Title: Apob (Apolipoprotein B-100) in Mus musculus

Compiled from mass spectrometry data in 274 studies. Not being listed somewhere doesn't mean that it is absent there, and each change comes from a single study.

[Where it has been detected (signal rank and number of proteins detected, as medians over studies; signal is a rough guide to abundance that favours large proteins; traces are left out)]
embryo head: rank 4 of 7400 (1 study)
synovial fluid: rank 3 of 2000 (1 study)
amniotic fluid: rank 8 of 530 (1 study)
afferent mesenteric lymph: rank 28 of 330 (1 study)
bone marrow stromal cells: rank 63 of 800 (1 study)
efferent mesenteric lymph: rank 42 of 350 (1 study)
ascites: rank 100 of 1500 (2 studies, 80 to 130)
blood plasma (Mus musculus with Candida albicans): rank 60 of 450 (1 study)
tendon: rank 160 of 2300 (1 study)
blood serum: rank 67 of 350 (7 studies, 5 to 110)
calvaria: rank 260 of 4600 (1 study)
blood plasma: rank 82 of 450 (20 studies, middle half 48 to 93)
aortic arch: rank 130 of 1000 (2 studies, 19 to 240)
pancreatic islets: rank 380 of 8500 (2 studies, 320 to 440)
intestinal villus: rank 140 of 1000 (1 study)
embryo: rank 340 of 5700 (1 study)
ileum: rank 380 of 6100 (1 study)
small intestine epithelium: rank 390 of 4200 (2 studies, 370 to 410)
heart left ventricle: rank 440 of 5000 (3 studies, 410 to 2200)
head: rank 490 of 5800 (1 study)
cerebral microvessels: rank 330 of 2300 (1 study)
cecal contents (microbial community with Mus musculus): rank 300 of 1800 (1 study)
cecal submucosal edema: rank 350 of 2100 (1 study)
small intestine: rank 690 of 5200 (3 studies, 310 to 1200)
neocortex: rank 700 of 5100 (1 study)
cornea: rank 300 of 880 (1 study)
intestine: rank 800 of 6000 (4 studies, 170 to 1600)
liver: rank 720 of 4800 (89 studies, middle half 330 to 1200)
cornea (Mus musculus with Homo sapiens): rank 330 of 830 (1 study)
somites: rank 1000 of 7500 (1 study)
jejunum: rank 840 of 4500 (4 studies, 130 to 1500)
right atrium: rank 1000 of 5500 (1 study)
aorta: rank 730 of 2800 (4 studies, 200 to 2900)
left atrium: rank 1100 of 5500 (1 study)
forearm bone: rank 1200 of 6400 (1 study)
anterior presomitic mesoderm: rank 1300 of 7500 (1 study)
skeletal muscle endothelial cells: rank 430 of 810 (1 study)
pelvis: rank 1200 of 6100 (1 study)
hepatocytes: rank 1100 of 5300 (4 studies, 220 to 1300)
cortical GFP-negative cells: rank 980 of 3900 (2 studies, 150 to 1800)
posterior presomitic mesoderm: rank 1400 of 7400 (1 study)
brown adipose tissue: rank 1200 of 6000 (5 studies, 120 to 3400)
muscle: rank 1100 of 3500 (1 study)
paw skin: rank 1700 of 6900 (2 studies, 660 to 2700)
diaphragm: rank 1600 of 6100 (1 study)
naive CD4+ T cells: rank 1100 of 3100 (1 study)
cardiac outflow tract: rank 1600 of 6200 (1 study)
back skin: rank 1300 of 3600 (1 study)
femur: rank 1700 of 6200 (1 study)
cortico-hippocampal neurons: rank 1300 of 3800 (1 study)
kidney: rank 1700 of 5800 (18 studies, middle half 1200 to 2800)
subcutaneous adipose tissue: rank 2100 of 8700 (1 study)
right ventricle: rank 1700 of 5100 (1 study)
glomeruli: rank 2300 of 9700 (1 study)
fetal liver HSPCs: rank 1500 of 3800 (1 study)
primary hepatocytes: rank 1700 of 4900 (2 studies, 1700 to 1800)
heart: rank 1700 of 4700 (17 studies, middle half 720 to 2700)
visceral adipose tissue: rank 2400 of 8700 (1 study)
LSK hematopoietic stem and progenitor cells: rank 1000 of 1500 (1 study)
cardiomyocytes: rank 1500 of 3200 (2 studies, 540 to 2500)
sciatic nerve: rank 2300 of 7000 (3 studies, 1900 to 3100)
kidney glomerulus: rank 2600 of 8800 (1 study)
adipose tissue: rank 2300 of 6500 (1 study)
lung: rank 2300 of 6000 (12 studies, middle half 1900 to 3500)
cerebrospinal fluid: rank 1400 of 2100 (2 studies, 1300 to 1400)
saliva: rank 1500 of 2200 (1 study)
liver-recruited macrophages: rank 2100 of 4600 (1 study)
skin: rank 1600 of 2700 (3 studies, 470 to 3800)
skeletal muscle: rank 2800 of 7500 (2 studies, 2000 to 3600)
ventral tegmental area: rank 1900 of 3200 (1 study)
bone marrow: rank 3000 of 7600 (2 studies, 2900 to 3000)
colon: rank 2100 of 3900 (5 studies, 770 to 2700)
bone marrow monocytes: rank 2200 of 4100 (1 study)
splenic marginal zone B cells: rank 2500 of 4900 (1 study)
muscle satellite cells: rank 1800 of 2700 (1 study)
spleen: rank 3000 of 7000 (8 studies, middle half 1600 to 4500)
forepaw: rank 2100 of 3500 (1 study)
colon epithelial cells: rank 3100 of 7300 (2 studies, 2800 to 3300)
testis: rank 3000 of 6400 (4 studies, 280 to 5700)
glomerulus: rank 3000 of 6200 (2 studies, 2200 to 3800)
spinal cord: rank 2200 of 3300 (1 study)
brain: rank 3200 of 6700 (9 studies, middle half 1700 to 4800)
pancreas: rank 3300 of 7400 (2 studies, 3100 to 3600)
CD4+ T cells: rank 3100 of 6300 (2 studies, 2900 to 3300)
epididymal white adipose tissue: rank 3000 of 5500 (4 studies, 2600 to 4100)
subcutaneous white adipose tissue: rank 3200 of 6100 (3 studies, 2500 to 3900)
Paneth cells: rank 2800 of 4600 (1 study)
blood progenitor cells: rank 3900 of 8300 (1 study)
Paneth cells (Mus musculus with Salmonella enterica): rank 3000 of 4600 (1 study)
B cells: rank 3400 of 6000 (1 study)
gonadal adipose tissue: rank 3600 of 6400 (1 study)
thoracic aorta: rank 4100 of 7900 (1 study)
bloodstream-form parasites (Trypanosoma brucei brucei with Mus musculus): rank 3500 of 5300 (1 study)
spinal cord macrophages: rank 4300 of 8400 (1 study)
intestinal epithelial cells: rank 4100 of 7300 (1 study)
cancer-associated fibroblasts: rank 3500 of 5500 (1 study)
splenic red pulp macrophages: rank 3800 of 6400 (1 study)
stomach: rank 4200 of 7700 (2 studies, 4000 to 4500)
spleen B cells: rank 3600 of 5300 (1 study)
kidney tubules: rank 4100 of 6600 (1 study)
distal colon: rank 3900 of 6000 (1 study)
gonadal white adipocytes: rank 4800 of 7600 (1 study)
peritoneal macrophages: rank 4700 of 6800 (1 study)

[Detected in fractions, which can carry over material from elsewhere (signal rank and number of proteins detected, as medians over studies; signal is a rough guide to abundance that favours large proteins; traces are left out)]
blood serum, VLDL: rank 3 of 960 (1 study)
blood plasma, extracellular vesicles (Mus musculus with Homo sapiens with Plasmodium vivax): rank 2 of 250 (1 study)
blood serum, LDL: rank 3 of 400 (1 study)
blood serum, chylomicrons: rank 4 of 320 (1 study)
blood plasma, VLDL: rank 4 of 170 (1 study)
blood serum, depleted of abundant proteins: rank 25 of 760 (4 studies, 8 to 60)
blood plasma, extracellular vesicles: rank 41 of 1500 (3 studies, 6 to 300)
placenta, extracellular vesicles: rank 43 of 1200 (1 study)
intestine, integral membranes: rank 56 of 1900 (1 study)
blood serum, HDL: rank 46 of 610 (1 study)
blood serum, glycoprotein enrichment: rank 51 of 600 (1 study)
blood serum, extracellular vesicles (Mus musculus with Leishmania infantum): rank 41 of 280 (1 study)
liver, post-nuclear supernatant: rank 190 of 3800 (1 study)
primary hepatocytes, insoluble fraction: rank 170 of 2200 (1 study)
pancreas, soluble fraction: rank 280 of 4000 (1 study)
liver, cytoplasm: rank 450 of 6600 (1 study)
neocortex, 80S ribosomes: rank 290 of 2200 (1 study)
liver, extracellular matrix: rank 340 of 2800 (1 study)
striatum, synaptic membranes: rank 480 of 3000 (1 study)
prefrontal cortex, synaptic membranes: rank 530 of 3100 (1 study)
liver, mitochondria: rank 480 of 2300 (4 studies, 300 to 660)
hippocampus, synaptic membranes: rank 570 of 2900 (1 study)
cerebellum, synaptic membranes: rank 660 of 3000 (1 study)
heart left ventricle, soluble fraction: rank 790 of 3800 (1 study)
lung, extracellular vesicles: rank 780 of 2600 (1 study)
liver, nuclear extract: rank 1300 of 6500 (1 study)
heart, membranes: rank 1300 of 4900 (1 study)
bone marrow, membranes: rank 2400 of 8900 (1 study)

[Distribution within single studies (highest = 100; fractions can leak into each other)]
liver 100, kidney 19, brain 16
intestinal villus 100, intestinal crypt (Paneth cell-enriched) 12, intestinal smooth muscle 12
liver 100, kidney 31, brain 19
liver 100, small intestine 98, lung 53, spleen 38, down to large intestine 15
paw skin 100, sciatic nerve 29, dorsal spinal cord 3, dorsal root ganglion 2

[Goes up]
aorta arch of adult male Ldlr-/- mice; high-fat diet vs normal chow diet: 3.4x (n=5)
aorta segments of adult male Ldlr-/- mice; angiotensin II infusion vs saline: 2.4x (n=48)
aorta of Ldlr-deficient mice; high-fat diet vs regular chow diet, 3 months: 3.3x (n=4)
aorta of Ldlr-deficient mice; high-fat diet vs regular chow diet, 6 months: 3x (n=4)
primary B cells from mouse lymph nodes; activated vs naive: 2x (n=3)
B cells purified from lymph nodes of adult C57BL/6 mice; anti-CD40 (40 h) vs naive: 2.4x (n=3)
blood plasma of male C57BL/6J mice; high-fat diet vs chow diet, both without exercise: 1.5x (n=11)
blood plasma of C57BL/6J wild-type mice; Candida albicans infection vs naive, in wild-type mice: 4.6x (n=6)
blood plasma of TCRα-deficient mice; Candida albicans infection vs naive, in TCRα-deficient mice: 2.3x (n=6)
blood plasma of 8-week-old C57BL/6J wild-type mice; yeast infection (72 h) vs naive, in wild-type mice: 4.6x (n=6)
blood plasma of 8-week-old TCRα-knockout mice; yeast infection (72 h) vs naive, in TCRα-knockout mice: 2.3x (n=6)
blood serum of adult male C57BL/6JCrl mice; adenine-induced chronic kidney disease vs control diet, both vehicle-treated: 1.9x (n=5)
tibial bone marrow of adult male C57BL/6JCrl mice; adenine-induced chronic kidney disease vs control diet, both vehicle-treated: 2.4x (n=5)
brain of C57BL/6J mice; 4 weeks vs 1 week of age: 2.4x (n=9)
interscapular brown adipose tissue of mice; high-fat diet vs normal chow diet: 1.8x (n=4)
isolated colonic epithelial cells of mice; Citrobacter rodentium infection (14 days) vs uninfected, in epithelial Dhps-deleted mice: quantified only in Dhps KO infected (n=3)
EpCAM+ colonic epithelial cells sorted from distal colon of C57BL/6 mice; wild-type C. rodentium-attached cells (6 dpi) vs uninfected: 1.4x (n=3)
EpCAM+ colonic epithelial cells sorted from distal colon of C57BL/6 mice; C. rodentium-attached vs non-attached cells, wild-type infection at 6 dpi: 1.6x (n=3)
EpCAM+ colonic epithelial cells sorted from distal colon of C57BL/6 mice; C. rodentium-attached vs non-attached cells, CRM12 infection at 6 dpi: 1.5x (n=3)
tibial cortical bone of adult male C57BL/6JCrl mice with bone marrow removed; adenine-induced chronic kidney disease vs control diet, both vehicle-treated: 2.3x (n=5)
forepaws of mice; RDEB vs wild type, 3-4 weeks old: 6.1x (n=3)
isolated glomeruli from kidneys of mice; nephrin immunization vs PBS control: 3.2x (n=6)
intestinal epithelial cells isolated from the colon of mice; wild-type Citrobacter rodentium infection vs uninfected: 1.3x (n=2)
kidney of C57BL/6J mice; 4 weeks vs 1 week of age: 2.6x (n=10)
kidney of adult male C57BL/6 mice; sepsis-associated acute kidney injury vs sepsis without kidney injury, both 24 h after LPS: 2.7x (n=6)
kidney of male mice; ischemia-reperfusion injury vs sham, both on control diet: 1.5x (n=3)
kidney of male mice; ischemia-reperfusion injury vs sham, both on methionine-deprived diet: 1.7x (n=3)
mitochondria isolated from liver of adult C3H/HeJ mice; DEN-induced tumor vs saline-treated liver: 2.2x (n=8)
mitochondria isolated from liver of adult C3H/HeJ mice; DEN-induced tumor vs nontumor tissue of DEN-treated mice: 2.4x (n=9)
liver of male C57BL/6 mice; CCl4 vs olive oil control: 1.4x (n=3)
liver of mice; LDLR knockout vs wild type, no lipid nanoparticles: 2x (n=3)
liver of Ldlr-deficient mice; high-fat diet vs regular chow diet, 6 months: 1.7x (n=6)
liver of adult male mice; fast food-mimicking diet vs low-fat diet, both at 22 °C for 24 weeks: 2x (n=6)
lung of mice; Bothrops jararaca venom (24 h) vs saline: 2.4x (n=6)
pancreas of mice; cerulein-induced acute pancreatitis vs sham: 3.3x (n=6)
proximal colon of mice; treated vs untreated: 8.2x (n=8)
back skin of mice; old vs young: 2.8x (n=4)

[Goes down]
amniotic fluid of mouse fetuses; day 15 vs day 13: 2x (n=3)
amniotic fluid of mouse fetuses; day 17 vs day 15: 11x (n=3)
amniotic fluid of mouse fetuses; day 17 vs day 11: 21x (n=3)
blood plasma of male C57BL/6J mice; high-intensity interval training vs no exercise, both on a high-fat diet: 1.5x (n=8)
blood plasma of haptoglobin-knockout mice; 12 days after Trypanosoma brucei brucei infection vs before infection, in haptoglobin-knockout mice: 1.5x (n=3)
heart tissue of mice; heterozygous Chchd10 mutant knock-in vs wild type: 1.5x (n=4)
heart of young mice; cardiac-specific Cox10 knockout vs wild type: 1.7x (n=5)
hearts of adult C57BL/6J mice; Alpk3 W1538X mutant (control AAV9) vs wild type: 1.5x (n=5)
inguinal white adipose tissue of adult male C57BL/6J mice; high-fat diet-induced obesity vs chow-fed control: 1.7x (n=5)
extracellular vesicles from J774 mouse macrophage cultures; Coxiella burnetii infection vs uninfected: 1.7x
cytoplasmic fraction of livers from 3-month-old C57BL/6 mice; hepatocyte-specific Atg7 knockout vs control: 1.7x
subcutaneous white adipose tissue of male C57BL/6J mice; cold (5 °C) vs thermoneutral (30 °C), 3 weeks: 1.9x (n=5)

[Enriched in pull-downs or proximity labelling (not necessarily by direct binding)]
lysosome immunoprecipitates from liver of adult mice; LysoTag (L+) lysosome IP vs control (L-) IP: 42x (n=3)
streptavidin pull-downs of APEX2-biotinylated proteins from the striatum of adult mice with Anxa1-Cre-targeted dopamine axons; Anxa1-Cre APEX2 pull-down vs Cre-negative control, Lrrk2 G2019S vehicle: quantified only in G2019S vehicle (n=3)

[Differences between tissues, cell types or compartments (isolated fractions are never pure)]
Mus musculus; GFP-positive interneurons vs GFP-negative cells, both from sham mice: 2.1x lower (n=6)
Mus musculus; GFP-positive interneurons vs GFP-negative cells, both sham: 2.2x higher (n=6)
laser-capture microdissected regions of mouse small intestine; crypt region (Paneth cell-enriched) vs villi: 8.4x lower (n=3)
Mus musculus; villi vs crypts, both pair-fed: 5.5x higher (n=7)
Mus musculus; kidney vs brain: 1.6x higher (n=2)
Mus musculus nuclear extract; kidney vs liver, ZT4: 5.9x lower (n=3)
Mus musculus nuclear extract; kidney vs liver, ZT7: 9.5x lower (n=3)
Mus musculus nuclear extract; kidney vs liver, ZT10: 11x lower (n=3)
heart tissue of mice; left atrium vs left ventricle: 1.7x higher (n=3)
Mus musculus; Lgr5-high cells vs Lgr5-low cells: 2.3x lower (n=12)
Mus musculus; liver vs brain: 6.4x higher (n=2)
Mus musculus; liver vs brain: 5.2x higher (n=2)
Mus musculus nuclear extract; lung vs liver, ZT7: 3.9x lower (n=3)
Mus musculus nuclear extract; lung vs liver, ZT10: 7x lower (n=3)
heart tissue of mice; right atrium vs right ventricle: 2.3x higher (n=3)
Mus musculus; epithelial cell-enriched fraction vs whole jejunum tissue: 2.7x higher (n=9)

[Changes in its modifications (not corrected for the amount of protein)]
T3270 O-GalNAc glycosylation (E9Q414): submandibular gland of six-month-old female mice; Galnt3 knockout vs wild type: 1.6x higher (n=2)
T3270 O-GalNAc glycosylation (E9Q414): submandibular gland of six-month-old male mice; Galnt3 knockout vs wild type: 3.2x lower (n=2)
T3278 O-GalNAc glycosylation (E9Q414): submandibular gland of six-month-old male mice; Galnt3 knockout vs wild type: 2.8x lower (n=2)